VIT_13s0019g04410 – Dolichyl-diphosphooligosaccharide--protein glycosyltransferase subunit 1, Vitis vinifera [D7TM83]

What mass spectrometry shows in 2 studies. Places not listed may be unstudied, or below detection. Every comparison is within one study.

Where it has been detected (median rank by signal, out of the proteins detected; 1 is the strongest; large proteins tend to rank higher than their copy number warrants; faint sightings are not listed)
- leaf petiole  #770 of 3900 (1 study)
- leaf petiole (Vitis vinifera with Grapevine red blotch virus)  #800 of 4000 (1 study)
- young leaf (Vitis vinifera with Grapevine red blotch virus)  #760 of 2400 (1 study)
- young leaf  #830 of 2400 (1 study)
- berry skin  #580 of 1000 (1 study)
- leaf (Vitis vinifera with Grapevine red blotch virus)  #1400 of 3000 (1 study)
- leaf  #1500 of 2900 (1 study)